CCAR1 (Cell division cycle and apoptosis regulator 1) in Canis lupus

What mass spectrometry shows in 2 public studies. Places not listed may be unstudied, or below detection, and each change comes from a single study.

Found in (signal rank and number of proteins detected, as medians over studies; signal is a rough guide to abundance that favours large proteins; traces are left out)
• endothelial colony-forming cells — rank 1100 of 7200 (1 study)
• SI-6 cells (Canis lupus familiaris with Influenza A virus) — rank 890 of 1300 (1 study)
• MDCK cells (Canis lupus familiaris with Influenza A virus) — rank 910 of 1300 (1 study)